DNA-directed RNA polymerase subunit beta' (rpoC) in Staphylococcus aureus

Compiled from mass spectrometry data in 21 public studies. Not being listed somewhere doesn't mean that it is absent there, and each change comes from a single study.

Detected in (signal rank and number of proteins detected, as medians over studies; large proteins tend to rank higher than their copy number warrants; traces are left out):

cultured cells	rank 70 of 1300 (20 studies, middle half 34 to 110)

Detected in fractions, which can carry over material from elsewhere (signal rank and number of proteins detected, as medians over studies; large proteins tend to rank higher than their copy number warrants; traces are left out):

cultured cells, cell surface	rank 46 of 660 (2 studies, 28 to 63)
cultured cells, culture medium	rank 100 of 1000 (2 studies, 49 to 160)

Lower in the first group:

secreted proteins from Staphylococcus aureus USA300 LAC cultures grown in TSB; 6 h vs 3 h of growth: 1.9x (n=4)
secreted proteins from Staphylococcus aureus USA300 LAC cultures grown in TSB; 16 h vs 3 h of growth: 3.8x (n=4)

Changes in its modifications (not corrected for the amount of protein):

S349 phosphorylation (Q2G0N5): Staphylococcus aureus NCTC 8325 cells; acidic pH 5.5 vs pH 7.4, wild type: 1.8x higher (n=4)